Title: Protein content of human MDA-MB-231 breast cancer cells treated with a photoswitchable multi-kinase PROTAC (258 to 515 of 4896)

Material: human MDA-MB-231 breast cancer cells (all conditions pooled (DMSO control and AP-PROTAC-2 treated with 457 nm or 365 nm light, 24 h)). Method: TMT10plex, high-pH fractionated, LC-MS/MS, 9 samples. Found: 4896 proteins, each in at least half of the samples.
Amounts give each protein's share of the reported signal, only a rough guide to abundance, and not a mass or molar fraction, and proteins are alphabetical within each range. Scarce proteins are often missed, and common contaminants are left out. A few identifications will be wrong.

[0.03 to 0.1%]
* ABCE1
* ACADVL
* ACSL3
* ACSL4
* ACTR1A
* ADRM1
* ADSL
* AFDN
* AKR1B1
* ALDH7A1
* ANXA3
* ANXA4
* AP2A1
* AP3B1
* API5
* ARCN1
* ARF3/ARF1
* ARPC2
* ATXN2L
* BCAP31
* BTF3
* C1QBP
* CAD
* CALD1
* CAPN1
* CAPN2
* CAPRIN1
* CAPZB
* CARS1
* CAVIN1
* CD2AP
* CDK1
* CLIP1
* CMPK1
* CORO1C
* CPNE1
* CSDE1
* CTNNA1
* CTSD
* CTTN
* DCTN1
* DDX24
* DDX3X/DDX3Y
* DHX15
* DNM2
* DPP3
* DSP
* EEF1A2
* EFTUD2
* EHD1
* EIF2A
* EIF2S2
* EIF3C/EIF3CL
* EIF3D
* EIF3E
* EIF3H
* EIF3I
* EIF3L
* EIF3M
* EIF5
* EIF5A/EIF5AL1
* ERO1A
* ERP29
* ETF1
* EXOSC10
* FEN1
* FERMT2
* FKBP3
* FUS
* G3BP1
* G6PD
* GART
* GBF1
* GFPT2
* GMPS
* GNAS
* GOLGA4
* GOT2
* GPD2
* GSPT1
* GSS
* GSTO1
* HARS1
* HCFC1
* HMGB3
* HMGN2
* HNRNPAB
* HNRNPC
* HNRNPD
* HNRNPDL
* HNRNPL
* HSD17B12
* HSPA4L
* HSPE1
* IARS1
* IDH1
* ILF2
* ILF3
* IMMT
* INF2
* ITGA6
* KARS1
* KPNA2
* KRT18
* LAP3
* LARP1
* LMNB1
* LMNB2
* LONP1
* LRRC59
* LTA4H
* MAGED2
* MARCKS
* MATR3
* MCM2
* MCM4
* MCM5
* MCM6
* MCM7
* MDH1
* MTA2
* MTDH
* MVP
* MYL6
* MYO1C
* NAA15
* NAP1L1
* NASP
* NCAPG
* NCAPH
* NIBAN2
* NNT
* NOLC1
* NPEPPS
* NSF
* NSUN2
* NUDCD1
* OLA1
* PABPC4
* PAK2
* PARK7
* PC
* PCBP2
* PCNA
* PDIA6
* PDLIM5
* PDS5A
* PHB1
* PHB2
* PPA1
* PPIB
* PPP1R12A
* PPP2R1A
* PPP5C
* PRMT1
* PSMA1
* PSMA7
* PSMC1
* PSMC4
* PSMC5
* PSMC6
* PSMD1
* PSMD11
* PSMD12
* PSMD3
* PSME1
* PTBP1
* PUF60
* PYGB
* RAB7A
* RACK1
* RANGAP1
* RCN1
* RPA1
* RPL13
* RPL15
* RPL17
* RPL18
* RPL21
* RPL23A
* RPL24
* RPL28
* RPL35
* RPL6
* RPL7
* RPL7A
* RPLP2
* RPS10
* RPS13
* RPS16
* RPS19
* RPS28
* RPS4X
* RPS5
* RPS6
* RPS7
* RPS8
* RRM1
* RTCB
* RTN4
* RUVBL2
* SARS1
* SCP2
* SEC31A
* SEPTIN9
* SERPINB6
* SET
* SF3A1
* SF3A3
* SF3B3
* SHMT2
* SLC25A24
* SLC25A3
* SMC1A
* SMC3
* SNRNP70
* SNX2
* SPAG9
* SRP54
* SRP68
* SRRT
* SSRP1
* ST13/ST13P5/ST13P4
* STAT1
* STK10
* STMN1
* STRAP
* SUB1
* SUCLG2
* TFG
* TMPO
* TNPO1
* TPD52L2
* TPM4
* TPP2
* TPT1
* TRAP1
* TRIM25
* TXN
* TXNDC5
* UBAP2L
* UBE2V1
* UBR4
* UBTF
* UGGT1
* USO1
* USP14
* USP5
* USP9X/USP9Y
* VBP1
* VDAC2
* VPS35
* WDHD1
* XPO5
* YBX1
* YWHAB
* YWHAQ
* ZYX